# Hps6 – BLOC-2 complex member HPS6, Mus musculus

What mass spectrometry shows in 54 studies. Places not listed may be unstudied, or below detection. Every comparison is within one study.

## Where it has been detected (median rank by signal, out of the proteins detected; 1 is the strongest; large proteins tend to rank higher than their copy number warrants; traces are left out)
fetal liver HSPCs; no. 1000 of 3800 (1 study)
MII oocytes; no. 1500 of 4200 (2 studies, 370 to 2600)
nucleus pulposus; no. 2200 of 4300 (1 study)
NIH-3T3 cells; no. 3300 of 6800 (1 study)
B cells; no. 3300 of 6800 (2 studies, 2700 to 4000)
naive CD4+ T cells; no. 2700 of 4500 (1 study)
late 2-cell embryo; no. 3000 of 5200 (2 studies, 2400 to 3600)
MutuDC cells; no. 3400 of 6400 (1 study)
pancreas; no. 4000 of 7900 (1 study)
Ba/F3 cells; no. 3200 of 4900 (1 study)
ML-1 cells; no. 3900 of 7000 (1 study)
subcutaneous adipose tissue; no. 4400 of 8700 (1 study)
IMG microglial cells; no. 4300 of 8100 (1 study)
CD8 T cells; no. 3900 of 6800 (4 studies, 3400 to 5200)
E0771 cells; no. 3800 of 6000 (1 study)
visceral adipose tissue; no. 4600 of 8700 (1 study)
kidney tubules; no. 4000 of 6600 (1 study)
AML cells; no. 3700 of 5600 (1 study)
round spermatids; no. 4300 of 7000 (1 study)
activated B cells; no. 4500 of 7800 (2 studies, 4400 to 4600)
preosteoclasts; no. 3800 of 5600 (1 study)
spinal cord macrophages; no. 4700 of 8400 (1 study)
cultured microglia; no. 4400 of 7000 (1 study)
cytotoxic T cells; no. 4300 of 6600 (3 studies, 4000 to 4700)
blood progenitor cells; no. 4900 of 8300 (1 study)
bone marrow-derived macrophages; no. 4300 of 6300 (5 studies, 2800 to 4500)
bone marrow inflammatory monocytes; no. 4500 of 6700 (1 study)
lung; no. 5400 of 9700 (1 study)
liver; no. 4900 of 8100 (2 studies, 3800 to 6100)
splenic red pulp macrophages; no. 4400 of 6400 (1 study)
Hepa 1-6 cells; no. 5100 of 7800 (1 study)
CD4+ T cells; no. 4900 of 7100 (1 study)
BV-2 cells; no. 5300 of 8100 (1 study)
brown adipose tissue; no. 5300 of 7900 (1 study)
glomeruli; no. 6000 of 9700 (1 study)
hepatoma cells; no. 5700 of 8600 (1 study)
kidney; no. 6500 of 11000 (1 study)

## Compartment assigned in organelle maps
cytoplasm; liver

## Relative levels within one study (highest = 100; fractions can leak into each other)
late 1-cell embryo 100, late 2-cell embryo 91, 4-cell embryo 87, MII oocytes 79, down to blastocyst 29

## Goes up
methyl beta-cyclodextrin (6 h) vs vehicle [membrane fraction of bone marrow cells from INR leukemic mice cultured ex vivo]: 1.6-fold (n=3)
32 °C vs 37 °C, both in 350 mOsm/l medium [quiescent primary lung fibroblasts from mice, grown to confluence in culture]: 1.3-fold (n=2)
tirapazamine-resistant subline (kept in 5 µM tirapazamine) vs parental line [mouse MH22a hepatoma cells]: 1.4-fold (n=3)
postnatal day 5 vs day 2 [oocytes isolated from mouse ovaries]: 2.7-fold (n=6)

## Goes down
LPS + IL-4 stimulation vs naive [primary B cells from mouse lymph nodes, activated in culture]: 2.9-fold (n=3)
LPS (6 h) vs untreated, in MARCKS knockout cells [immortalized mouse macrophages with CRISPR MARCKS knockout]: 13-fold (n=3)
hepatocyte Tsc1 knockout with RagA GTP vs wild type [livers of adult female mice after 24 h fasting]: 1.6-fold (n=4)
4F mini-oocytes (day 21) vs in vivo fully grown oocytes [oocyte-like cells (mini-oocytes) induced in culture from mouse embryonic stem cells vs fully grown oocytes collected from ovaries of mice]: 2.7-fold (n=3)
8F mini-oocytes (day 21) vs in vivo fully grown oocytes [oocyte-like cells (mini-oocytes) induced in culture from mouse embryonic stem cells vs fully grown oocytes collected from ovaries of mice]: 2.5-fold (n=3)
postnatal day 15 vs day 10 [oocytes isolated from mouse ovaries]: 1.6-fold (n=6)
IFN-γ and LPS (24 h) vs untreated [mouse RAW264.7 macrophage cell line]: 3.6-fold (n=3, technical repeats)
LPS vs untreated, in ROSA control knockout cells [RAW264.7-Dox-Cas9 mouse macrophage cells with Cas9 induced by doxycycline]: 3.9-fold (n=3)

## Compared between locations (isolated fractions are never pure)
pDC vs cDC1 [Mus musculus]: 1.7-fold lower (n=4)